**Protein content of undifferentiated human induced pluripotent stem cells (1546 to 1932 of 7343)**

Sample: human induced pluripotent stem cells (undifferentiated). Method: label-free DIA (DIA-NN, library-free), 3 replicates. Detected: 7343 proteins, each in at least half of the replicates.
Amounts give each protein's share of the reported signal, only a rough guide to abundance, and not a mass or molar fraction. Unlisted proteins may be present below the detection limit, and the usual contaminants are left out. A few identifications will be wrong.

Rank,Symbol,Description,Abundance (ppm)
1546,WDR46,WD repeat-containing protein 46,87
1547,SLX9,Ribosome biogenesis protein SLX9 homolog,87
1548,POLR1A,DNA-directed RNA polymerase I subunit RPA1,87
1549,UROD,Uroporphyrinogen decarboxylase,87
1550,SUMF2,Inactive C-alpha-formylglycine-generating enzyme 2,87
1551,THOC7,THO complex subunit 7,87
1552,CPNE1,Copine-1,87
1553,POTEI,POTE ankyrin domain family member I,87
1554,PSMD13,26S proteasome non-ATPase regulatory subunit 13,87
1555,DDX24,ATP-dependent RNA helicase DDX24,87
1556,SRP68,Signal recognition particle subunit SRP68,87
1557,POLD1,DNA polymerase delta catalytic subunit,86
1558,GPAA1,GPI-anchor transamidase component GPAA1,86
1559,SMAD3/SMAD2,Mothers against decapentaplegic homolog 3,86
1560,CCNB1,G2/mitotic-specific cyclin-B1,86
1561,POLR1E,DNA-directed RNA polymerase I subunit RPA49,86
1562,LARP1B/LARP1,La-related protein 1B,86
1563,PHYHIP,Phytanoyl-CoA hydroxylase-interacting protein,86
1564,UBAC2,Ubiquitin-associated domain-containing protein 2,86
1565,DHX37,Probable ATP-dependent RNA helicase DHX37,86
1566,GSR,"Glutathione reductase, mitochondrial",86
1567,ERAP1,Endoplasmic reticulum aminopeptidase 1,86
1568,TARS2,"Threonine--tRNA ligase, mitochondrial",86
1569,TRMT10C,tRNA methyltransferase 10 homolog C,86
1570,RAB3B,Ras-related protein Rab-3B,86
1571,YTHDF2,YTH domain-containing family protein 2,85
1572,NUDT1,Oxidized purine nucleoside triphosphate hydrolase,85
1573,AFG3L2,Mitochondrial inner membrane m-AAA protease component AFG3L2,85
1574,VPS26A,Vacuolar protein sorting-associated protein 26A,85
1575,SEH1L,Nucleoporin SEH1,85
1576,STK26,Serine/threonine-protein kinase 26,85
1577,TTYH3,Protein tweety homolog 3,85
1578,SMARCA1,SWI/SNF-related matrix-associated actin-dependent regulator of chromatin subfamily A member 1,85
1579,VASP,Vasodilator-stimulated phosphoprotein,85
1580,GORASP2,Golgi reassembly-stacking protein 2,84
1581,HDGFL3,Hepatoma-derived growth factor-related protein 3,84
1582,LMNA,Prelamin-A/C,84
1583,MACF1,"Microtubule-actin cross-linking factor 1, isoforms 1/2/3/4/5",84
1584,UBE2E1,Ubiquitin-conjugating enzyme E2 E1,84
1585,KLC1,Kinesin light chain 1,84
1586,UQCRB,Cytochrome b-c1 complex subunit 7,84
1587,UBE2M,NEDD8-conjugating enzyme Ubc12,84
1588,GRHPR,Glyoxylate reductase/hydroxypyruvate reductase,84
1589,MRPS23,Small ribosomal subunit protein mS23,83
1590,COIL,Coilin,83
1591,SCAF8,SR-related and CTD-associated factor 8,83
1592,SCD,Stearoyl-CoA desaturase,83
1593,NSUN5,28S rRNA (cytosine-C(5))-methyltransferase,83
1594,NTHL1,Endonuclease III-like protein 1,83
1595,GNPNAT1,Glucosamine 6-phosphate N-acetyltransferase,83
1596,YWHAH,14-3-3 protein eta,83
1597,IARS2,"Isoleucine--tRNA ligase, mitochondrial",83
1598,PTDSS1,Phosphatidylserine synthase 1,83
1599,PABPC4,Polyadenylate-binding protein 4,83
1600,CYFIP1,Cytoplasmic FMR1-interacting protein 1,83
1601,PDCD10,Programmed cell death protein 10,83
1602,LARP1,La-related protein 1,83
1603,RPP30,Ribonuclease P protein subunit p30,83
1604,MMUT,"Methylmalonyl-CoA mutase, mitochondrial",83
1605,ZNF326,DBIRD complex subunit ZNF326,83
1606,GSTO1,Glutathione S-transferase omega-1,83
1607,IVD,"Isovaleryl-CoA dehydrogenase, mitochondrial",82
1608,AKAP12,A-kinase anchor protein 12,82
1609,IGF2R,Cation-independent mannose-6-phosphate receptor,82
1610,RHEB,GTP-binding protein Rheb,82
1611,OPA1,"Dynamin-like GTPase OPA1, mitochondrial",82
1612,NDUFS7,"NADH dehydrogenase [ubiquinone] iron-sulfur protein 7, mitochondrial",82
1613,CHLSN,Protein cholesin,82
1614,AIF1L,Allograft inflammatory factor 1-like,82
1615,PHF5A,PHD finger-like domain-containing protein 5A,82
1616,ACTR1B/ACTR1A,Beta-centractin,82
1617,EIF4E,Eukaryotic translation initiation factor 4E,82
1618,IRF2BPL,Probable E3 ubiquitin-protein ligase IRF2BPL,82
1619,XPO7,Exportin-7,82
1620,HSPA2,Heat shock-related 70 kDa protein 2,81
1621,CSNK2B,Casein kinase II subunit beta,81
1622,UBA3,NEDD8-activating enzyme E1 catalytic subunit,81
1623,PDCD6,Programmed cell death protein 6,81
1624,BAG2,BAG family molecular chaperone regulator 2,81
1625,SEC31A,Protein transport protein Sec31A,81
1626,EXOC4,Exocyst complex component 4,81
1627,ARAP1,"Arf-GAP with Rho-GAP domain, ANK repeat and PH domain-containing protein 1",80
1628,TNKS1BP1,182 kDa tankyrase-1-binding protein,80
1629,MESD,LRP chaperone MESD,80
1630,CUL2,Cullin-2,80
1631,CHD7,Chromodomain-helicase-DNA-binding protein 7,80
1632,DCAF13,DDB1- and CUL4-associated factor 13,80
1633,NOP10,H/ACA ribonucleoprotein complex subunit 3,80
1634,MAP1B,Microtubule-associated protein 1B,80
1635,ZNF281,Zinc finger protein 281,80
1636,INTS11,Integrator complex subunit 11,80
1637,SINHCAF,SIN3-HDAC complex-associated factor,80
1638,AIDA,"Axin interactor, dorsalization-associated protein",80
1639,ATAD3A,ATPase family AAA domain-containing protein 3A,80
1640,RAB3A,Ras-related protein Rab-3A,80
1641,PLRG1,Pleiotropic regulator 1,80
1642,ELMOD2,ELMO domain-containing protein 2,80
1643,ARL2,ADP-ribosylation factor-like protein 2,79
1644,PBDC1,Protein PBDC1,79
1645,ACOT9,"Acyl-coenzyme A thioesterase 9, mitochondrial",79
1646,MCCC2,"Methylcrotonoyl-CoA carboxylase beta chain, mitochondrial",79
1647,ATP13A1,Endoplasmic reticulum transmembrane helix translocase,79
1648,TM9SF3,Transmembrane 9 superfamily member 3,79
1649,ERBB2,Receptor tyrosine-protein kinase erbB-2,79
1650,SCARB2,Lysosome membrane protein 2,79
1651,ABCC1,Multidrug resistance-associated protein 1,79
1652,SEC61G,Protein transport protein Sec61 subunit gamma,79
1653,DTD1,D-aminoacyl-tRNA deacylase 1,79
1654,PALLD,Palladin,79
1655,AP3M1,AP-3 complex subunit mu-1,79
1656,LIPA,Lysosomal acid lipase/cholesteryl ester hydrolase,79
1657,GNPDA1,Glucosamine-6-phosphate deaminase 1,79
1658,PRPF3,U4/U6 small nuclear ribonucleoprotein Prp3,79
1659,LSM12,Protein LSM12,79
1660,MGME1,Mitochondrial genome maintenance exonuclease 1,79
1661,RBM6,RNA-binding protein 6,79
1662,GNAQ,Guanine nucleotide-binding protein G(q) subunit alpha,78
1663,SRP72,Signal recognition particle subunit SRP72,78
1664,MPHOSPH10,U3 small nucleolar ribonucleoprotein protein MPP10,78
1665,RDX,Radixin,78
1666,SGPL1,Sphingosine-1-phosphate lyase 1,78
1667,SRSF6,Serine/arginine-rich splicing factor 6,78
1668,WDHD1,WD repeat and HMG-box DNA-binding protein 1,78
1669,MRPL17,Large ribosomal subunit protein bL17m,78
1670,MRPS34,Small ribosomal subunit protein mS34,78
1671,ATP6V1G1,V-type proton ATPase subunit G 1,78
1672,STAG1,Cohesin subunit SA-1,78
1673,TMEM43,Transmembrane protein 43,77
1674,EIF1AX,"Eukaryotic translation initiation factor 1A, X-chromosomal",77
1675,PIGS,GPI-anchor transamidase component PIGS,77
1676,PCCB,"Propionyl-CoA carboxylase beta chain, mitochondrial",77
1677,AGA,N(4)-(beta-N-acetylglucosaminyl)-L-asparaginase,77
1678,CRNKL1,Crooked neck-like protein 1,77
1679,RAD50,DNA repair protein RAD50,77
1680,CPD,Carboxypeptidase D,77
1681,PGM3,Phosphoacetylglucosamine mutase,77
1682,GPT2,Alanine aminotransferase 2,77
1683,DCTN1,Dynactin subunit 1,77
1684,LLPH,Protein LLP homolog,77
1685,RAP2B,Ras-related protein Rap-2b,77
1686,OSBPL9,Oxysterol-binding protein-related protein 9,77
1687,RBPMS,RNA-binding protein with multiple splicing,77
1688,FEN1,Flap endonuclease 1,77
1689,PTPN1,Tyrosine-protein phosphatase non-receptor type 1,77
1690,MRPL40,Large ribosomal subunit protein mL40,76
1691,PCYOX1L,Prenylcysteine oxidase 1-like,76
1692,L2HGDH,"L-2-hydroxyglutarate dehydrogenase, mitochondrial",76
1693,MMS19,MMS19 nucleotide excision repair protein homolog,76
1694,MRPL41,Large ribosomal subunit protein mL41,76
1695,ACACB/ACACA,Acetyl-CoA carboxylase 2,76
1696,MRPS7,Small ribosomal subunit protein uS7m,76
1697,MRPS35,Small ribosomal subunit protein mS35,76
1698,TLN1,Talin-1,76
1699,AP1M2,AP-1 complex subunit mu-2,76
1700,RNF2,E3 ubiquitin-protein ligase RING2,76
1701,KLHL7,Kelch-like protein 7,76
1702,SUCLA2,"Succinate--CoA ligase [ADP-forming] subunit beta, mitochondrial",76
1703,EXTL2,Exostosin-like 2,76
1704,HIBADH,"3-hydroxyisobutyrate dehydrogenase, mitochondrial",76
1705,CD276,CD276 antigen,76
1706,MORF4L2/MORF4L1,Mortality factor 4-like protein 2,76
1707,NMD3,60S ribosomal export protein NMD3,75
1708,EIF4E2,Eukaryotic translation initiation factor 4E type 2,75
1709,RAC2/RAC3/RAC1,Ras-related C3 botulinum toxin substrate 2,75
1710,SFXN2,Sideroflexin-2,75
1711,GALNT2,Polypeptide N-acetylgalactosaminyltransferase 2,75
1712,MRPL44,Large ribosomal subunit protein mL44,75
1713,PCMT1,Protein-L-isoaspartate(D-aspartate) O-methyltransferase,75
1714,NLGN4X,"Neuroligin-4, X-linked",75
1715,KPNA4,Importin subunit alpha-3,74
1716,SEC23IP,SEC23-interacting protein,74
1717,CDK13/CDK12,Cyclin-dependent kinase 13,74
1718,RAB8B,Ras-related protein Rab-8B,74
1719,JARID2,Protein Jumonji,74
1720,CPNE3,Copine-3,74
1721,PLAA,Phospholipase A-2-activating protein,74
1722,RPIA,Ribose-5-phosphate isomerase,74
1723,SUGP2,SURP and G-patch domain-containing protein 2,74
1724,PTCD3,Small ribosomal subunit protein mS39,74
1725,NELFCD,Negative elongation factor C/D,74
1726,PPID,Peptidyl-prolyl cis-trans isomerase D,74
1727,CNPY2,Protein canopy homolog 2,74
1728,CASP3,Caspase-3,74
1729,EIF2AK2,"Interferon-induced, double-stranded RNA-activated protein kinase",73
1730,AKAP8,A-kinase anchor protein 8,73
1731,DAP3,Small ribosomal subunit protein mS29,73
1732,NSA2,Ribosome biogenesis protein NSA2 homolog,73
1733,ALDH4A1,"Delta-1-pyrroline-5-carboxylate dehydrogenase, mitochondrial",73
1734,RBPJ,Recombining binding protein suppressor of hairless,73
1735,PRIM2,DNA primase large subunit,73
1736,AP1G1,AP-1 complex subunit gamma-1,73
1737,ASH2L,Set1/Ash2 histone methyltransferase complex subunit ASH2,73
1738,PPP2R2A,Serine/threonine-protein phosphatase 2A 55 kDa regulatory subunit B alpha isoform,73
1739,CDIPT,CDP-diacylglycerol--inositol 3-phosphatidyltransferase,73
1740,USP10,Ubiquitin carboxyl-terminal hydrolase 10,73
1741,DNAJB1,DnaJ homolog subfamily B member 1,73
1742,PTBP3,Polypyrimidine tract-binding protein 3,73
1743,MYO1C,Unconventional myosin-Ic,73
1744,RETREG3,Reticulophagy regulator 3,73
1745,EIF4H,Eukaryotic translation initiation factor 4H,72
1746,DNM2,Dynamin-2,72
1747,MRPS21,Small ribosomal subunit protein bS21m,72
1748,MRPL58,Large ribosomal subunit protein mL62,72
1749,NUP153,Nuclear pore complex protein Nup153,72
1750,TFCP2,Alpha-globin transcription factor CP2,72
1751,MRE11,Double-strand break repair protein MRE11,72
1752,TMEM201,Transmembrane protein 201,72
1753,ISOC2,Isochorismatase domain-containing protein 2,72
1754,FDPS,Farnesyl pyrophosphate synthase,72
1755,RNH1,Ribonuclease inhibitor,72
1756,BRD3,Bromodomain-containing protein 3,72
1757,URB2,Unhealthy ribosome biogenesis protein 2 homolog,72
1758,SLC25A24,Mitochondrial adenyl nucleotide antiporter SLC25A24,72
1759,SNRPC,U1 small nuclear ribonucleoprotein C,72
1760,PPP2R5C,Serine/threonine-protein phosphatase 2A 56 kDa regulatory subunit gamma isoform,72
1761,TRRAP,Transformation/transcription domain-associated protein,72
1762,SPIN1,Spindlin-1,72
1763,NAPA,Alpha-soluble NSF attachment protein,72
1764,CELF2,CUGBP Elav-like family member 2,72
1765,ANXA7,Annexin A7,71
1766,NDUFAF2,NADH dehydrogenase [ubiquinone] 1 alpha subcomplex assembly factor 2,71
1767,VBP1,Prefoldin subunit 3,71
1768,ATP5ME,"ATP synthase F(0) complex subunit e, mitochondrial",71
1769,MRPL1,Large ribosomal subunit protein uL1m,71
1770,CDC37,Hsp90 co-chaperone Cdc37,71
1771,ESRP1,Epithelial splicing regulatory protein 1,71
1772,ARL8B,ADP-ribosylation factor-like protein 8B,71
1773,PAPSS1,Bifunctional 3'-phosphoadenosine 5'-phosphosulfate synthase 1,71
1774,FAF2,FAS-associated factor 2,71
1775,FRG1,Protein FRG1,71
1776,ALG1,Chitobiosyldiphosphodolichol beta-mannosyltransferase,71
1777,NOVA1/NOVA2,RNA-binding protein Nova-1,71
1778,PIGK,GPI-anchor transamidase,71
1779,EIF4A2,Eukaryotic initiation factor 4A-II,71
1780,STXBP2,Syntaxin-binding protein 2,71
1781,RHOT2,Mitochondrial Rho GTPase 2,71
1782,EED,Polycomb protein EED,71
1783,DHX30,ATP-dependent RNA helicase DHX30,71
1784,COLGALT1,Procollagen galactosyltransferase 1,71
1785,RBM15B,Putative RNA-binding protein 15B,71
1786,CDCA5,Sororin,71
1787,FAH,Fumarylacetoacetase,71
1788,MRGBP,MRG/MORF4L-binding protein,70
1789,GCDH,"Glutaryl-CoA dehydrogenase, mitochondrial",70
1790,LYN,Tyrosine-protein kinase Lyn,70
1791,ACSL4,Long-chain-fatty-acid--CoA ligase 4,70
1792,SIN3A,Paired amphipathic helix protein Sin3a,70
1793,STXBP3,Syntaxin-binding protein 3,70
1794,ZMPSTE24,CAAX prenyl protease 1 homolog,70
1795,FSTL1,Follistatin-related protein 1,70
1796,PIGU,GPI-anchor transamidase component PIGU,70
1797,SYNJ2BP,Synaptojanin-2-binding protein,70
1798,MRPS2,Small ribosomal subunit protein uS2m,70
1799,PDHX,"Pyruvate dehydrogenase protein X component, mitochondrial",70
1800,MRPL20,Large ribosomal subunit protein bL20m,70
1801,RPL35,Large ribosomal subunit protein uL29,70
1802,ZC3H15,Zinc finger CCCH domain-containing protein 15,70
1803,IQGAP2,Ras GTPase-activating-like protein IQGAP2,70
1804,YKT6,Synaptobrevin homolog YKT6,70
1805,ZCCHC8,Zinc finger CCHC domain-containing protein 8,70
1806,HSPB1,Heat shock protein beta-1,70
1807,IPO11,Importin-11,70
1808,WDR74,WD repeat-containing protein 74,70
1809,PTGIS,Prostacyclin synthase,69
1810,NSF,Vesicle-fusing ATPase,69
1811,MRPL21,Large ribosomal subunit protein bL21m,69
1812,ADSL,Adenylosuccinate lyase,69
1813,POLR2C,DNA-directed RNA polymerase II subunit RPB3,69
1814,GGCT,Gamma-glutamylcyclotransferase,69
1815,NES,Nestin,69
1816,DDX10,Probable ATP-dependent RNA helicase DDX10,69
1817,PRPS2/PRPS1,Ribose-phosphate pyrophosphokinase 2,69
1818,ROR1,Inactive tyrosine-protein kinase transmembrane receptor ROR1,69
1819,DDX51,ATP-dependent RNA helicase DDX51,69
1820,CETN2,Centrin-2,69
1821,UPF1,Regulator of nonsense transcripts 1,69
1822,PLK1,Serine/threonine-protein kinase PLK1,69
1823,MACROH2A2,Core histone macro-H2A.2,69
1824,CNOT1,CCR4-NOT transcription complex subunit 1,69
1825,MRPS28,Small ribosomal subunit protein bS1m,69
1826,BABAM2,BRISC and BRCA1-A complex member 2,69
1827,DHX16,Pre-mRNA-splicing factor ATP-dependent RNA helicase DHX16,69
1828,SCRIB,Protein scribble homolog,69
1829,NDUFA8,NADH dehydrogenase [ubiquinone] 1 alpha subcomplex subunit 8,69
1830,TOE1,Target of EGR1 protein 1,69
1831,EPHA1,Ephrin type-A receptor 1,69
1832,FUCA1,Tissue alpha-L-fucosidase,69
1833,GTF3C2,General transcription factor 3C polypeptide 2,69
1834,MYADM,Myeloid-associated differentiation marker,68
1835,DNM1L,Dynamin-1-like protein,68
1836,MSI2,RNA-binding protein Musashi homolog 2,68
1837,BZW2,eIF5-mimic protein 1,68
1838,SNX5,Sorting nexin-5,68
1839,ELOB,Elongin-B,68
1840,PFKM,"ATP-dependent 6-phosphofructokinase, muscle type",68
1841,NOP14,Nucleolar protein 14,68
1842,NAXE,NAD(P)H-hydrate epimerase,68
1843,ATAD1,Outer mitochondrial transmembrane helix translocase,68
1844,SRP19,Signal recognition particle 19 kDa protein,68
1845,CBL,E3 ubiquitin-protein ligase CBL,68
1846,PLOD1,"Procollagen-lysine,2-oxoglutarate 5-dioxygenase 1",68
1847,SREK1,Splicing regulatory glutamine/lysine-rich protein 1,68
1848,GOLPH3L/GOLPH3,Golgi phosphoprotein 3-like,67
1849,SRP54,Signal recognition particle subunit SRP54,67
1850,BRD4,Bromodomain-containing protein 4,67
1851,SRI,Sorcin,67
1852,CHERP,Calcium homeostasis endoplasmic reticulum protein,67
1853,NTPCR,Cancer-related nucleoside-triphosphatase,67
1854,CDK11B,Cyclin-dependent kinase 11B,67
1855,PPME1,Protein phosphatase methylesterase 1,67
1856,KDSR,3-ketodihydrosphingosine reductase,67
1857,DCAKD,Dephospho-CoA kinase domain-containing protein,67
1858,ANK3,Ankyrin-3,67
1859,ZC3H4,Zinc finger CCCH domain-containing protein 4,67
1860,PIGT,GPI-anchor transamidase component PIGT,67
1861,QRICH1,Transcriptional regulator QRICH1,67
1862,XAB2,Pre-mRNA-splicing factor SYF1,67
1863,ELAC2,Zinc phosphodiesterase ELAC protein 2,67
1864,PSMG1,Proteasome assembly chaperone 1,67
1865,AK3,"GTP:AMP phosphotransferase AK3, mitochondrial",67
1866,RAB9A,Ras-related protein Rab-9A,67
1867,HMOX2,Heme oxygenase 2,67
1868,CBX2,Chromobox protein homolog 2,67
1869,FLAD1,FAD synthase,67
1870,NCBP2,Nuclear cap-binding protein subunit 2,67
1871,DIMT1,Dimethyladenosine transferase,66
1872,PPP4C,Serine/threonine-protein phosphatase 4 catalytic subunit,66
1873,TMED7,Transmembrane emp24 domain-containing protein 7,66
1874,MAT2B,Methionine adenosyltransferase 2 subunit beta,66
1875,PARP2,Poly [ADP-ribose] polymerase 2,66
1876,GEMIN5,Gem-associated protein 5,66
1877,COMT,Catechol O-methyltransferase,66
1878,TMEM165,Putative divalent cation/proton antiporter TMEM165,66
1879,PPA2,"Inorganic pyrophosphatase 2, mitochondrial",66
1880,WDR11,WD repeat-containing protein 11,66
1881,BRD1,Bromodomain-containing protein 1,66
1882,NIPBL,Nipped-B-like protein,66
1883,CTSA,Lysosomal protective protein,66
1884,APP,Amyloid-beta precursor protein,66
1885,CDKAL1,Threonylcarbamoyladenosine tRNA methylthiotransferase,66
1886,STAU1,Double-stranded RNA-binding protein Staufen homolog 1,66
1887,LIG1,DNA ligase 1,66
1888,P4HA1,Prolyl 4-hydroxylase subunit alpha-1,66
1889,UBE2G1,Ubiquitin-conjugating enzyme E2 G1,66
1890,RRAGB/RRAGA,Ras-related GTP-binding protein B,66
1891,PMPCA,Mitochondrial-processing peptidase subunit alpha,66
1892,PNPT1,"Polyribonucleotide nucleotidyltransferase 1, mitochondrial",66
1893,AP3B1,AP-3 complex subunit beta-1,66
1894,ZNF512,Zinc finger protein 512,66
1895,POLR1F,DNA-directed RNA polymerase I subunit RPA43,66
1896,RIOX1,Ribosomal oxygenase 1,65
1897,SLC44A1,Choline transporter-like protein 1,65
1898,AQR,RNA helicase aquarius,65
1899,KDM3B,Lysine-specific demethylase 3B,65
1900,MAP1S,Microtubule-associated protein 1S,65
1901,CHAF1A,Chromatin assembly factor 1 subunit A,65
1902,NAGLU,Alpha-N-acetylglucosaminidase,65
1903,PTPA,Serine/threonine-protein phosphatase 2A activator,65
1904,HNRNPLL,Heterogeneous nuclear ribonucleoprotein L-like,65
1905,PLIN3,Perilipin-3,65
1906,PPP6C,Serine/threonine-protein phosphatase 6 catalytic subunit,65
1907,TMBIM6,Bax inhibitor 1,65
1908,EPB41L5,Band 4.1-like protein 5,65
1909,RPRD2,Regulation of nuclear pre-mRNA domain-containing protein 2,65
1910,PSMB7,Proteasome subunit beta type-7,65
1911,PLPBP,Pyridoxal phosphate homeostasis protein,65
1912,POLR1B,DNA-directed RNA polymerase I subunit RPA2,65
1913,CTH,Cystathionine gamma-lyase,65
1914,PDK3,"[Pyruvate dehydrogenase (acetyl-transferring)] kinase isozyme 3, mitochondrial",65
1915,ARL6IP5,PRA1 family protein 3,65
1916,GPATCH4,G patch domain-containing protein 4,64
1917,TAF15,TATA-binding protein-associated factor 2N,64
1918,MTFP1,Mitochondrial fission process protein 1,64
1919,AASDHPPT,L-aminoadipate-semialdehyde dehydrogenase-phosphopantetheinyl transferase,64
1920,PC,"Pyruvate carboxylase, mitochondrial",64
1921,TIMM23,Mitochondrial import inner membrane translocase subunit Tim23,64
1922,VWA8,von Willebrand factor A domain-containing protein 8,64
1923,PLOD3,Multifunctional procollagen lysine hydroxylase and glycosyltransferase LH3,64
1924,KIF2A,Kinesin-like protein KIF2A,64
1925,DDX20,Probable ATP-dependent RNA helicase DDX20,64
1926,ZNF462,Zinc finger protein 462,64
1927,AP1M1,AP-1 complex subunit mu-1,64
1928,SEC24D,Protein transport protein Sec24D,64
1929,THOC5,THO complex subunit 5,64
1930,SUN1,SUN domain-containing protein 1,64
1931,PFKL,"ATP-dependent 6-phosphofructokinase, liver type",64
1932,ABCB7,"Iron-sulfur clusters transporter ABCB7, mitochondrial",64